## Rtn4ip1 – Reticulon 4 interacting protein 1 in Rattus norvegicus

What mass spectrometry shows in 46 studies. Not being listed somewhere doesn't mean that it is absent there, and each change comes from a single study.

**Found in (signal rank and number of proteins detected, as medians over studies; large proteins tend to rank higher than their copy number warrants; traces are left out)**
• left ventricle [no. 430 of 5400 (1 study)]
• right ventricle [no. 450 of 5300 (1 study)]
• spermatocytes [no. 520 of 4300 (1 study)]
• heart left ventricle [no. 660 of 3300 (3 studies, 500 to 680)]
• atrial cardiomyocytes [no. 770 of 4400 (1 study)]
• right atrium [no. 910 of 5700 (1 study)]
• left atrium [no. 920 of 5600 (1 study)]
• heart [no. 570 of 2100 (8 studies, middle half 460 to 660)]
• spermatids [no. 1200 of 4200 (1 study)]
• kidney tubules [no. 1500 of 5900 (1 study)]
• Sertoli cells [no. 1500 of 4400 (1 study)]
• skeletal muscle [no. 1400 of 3400 (1 study)]
• cerebellar white matter [no. 1800 of 4900 (1 study)]
• cerebellum molecular layer [no. 1800 of 5100 (1 study)]
• kidney [no. 2100 of 6500 (2 studies, 2000 to 2300)]
• cardiomyocytes [no. 1900 of 4700 (2 studies, 1800 to 2100)]
• medial prefrontal cortex [no. 1900 of 4500 (1 study)]
• primitive heart tube [no. 2500 of 7100 (1 study)]
• liver [no. 1900 of 3600 (6 studies, 1300 to 2800)]
• glomerulus [no. 2400 of 6200 (1 study)]
• hippocampus [no. 3000 of 8000 (3 studies, 2300 to 3800)]
• medial amygdala [no. 2300 of 4500 (1 study)]
• submandibular gland [no. 2500 of 4700 (1 study)]
• spinal cord [no. 3100 of 6700 (2 studies, 2500 to 3600)]
• brain [no. 3000 of 6100 (2 studies, 2400 to 3600)]
• cultured neuronal cells [no. 3100 of 6300 (1 study)]
• frontal cortex [no. 3000 of 5800 (2 studies, 2600 to 3300)]
• heart primordium [no. 3400 of 7200 (1 study)]
• INS-1 cells [no. 2800 of 5000 (1 study)]
• NR8383 cells [no. 3400 of 6000 (1 study)]
• testis [no. 3300 of 5600 (1 study)]
• neurointermediate lobe of pituitary [no. 3900 of 7400 (2 studies, 3900 to 4000)]
• INS-1E cells [no. 5300 of 10000 (1 study)]

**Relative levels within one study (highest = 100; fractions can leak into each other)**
• left ventricle 100, right ventricle 85, right atrium 29, left atrium 28
• skeletal muscle 100, kidney 72, testis 31, lung 12

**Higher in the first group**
• spontaneously hypertensive vs normotensive Wistar Kyoto rats at 30 weeks — cerebral arteries of spontaneously hypertensive rats vs cerebral arteries of Wistar Kyoto rats — 1.6× (n=4)

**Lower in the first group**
• Tbx18 transduction vs GFP transduction — neonatal rat ventricular myocytes in culture — 1.3× (n=5)

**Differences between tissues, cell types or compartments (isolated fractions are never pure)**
• left atrium vs left ventricle — heart tissue of rats — 3.5× lower (n=3)
• lung vs kidney — Rattus norvegicus — 6.3× lower (n=4)
• right atrium vs right ventricle — heart tissue of rats — 2.9× lower (n=3)
• testis vs kidney — Rattus norvegicus — 2.3× lower (n=4)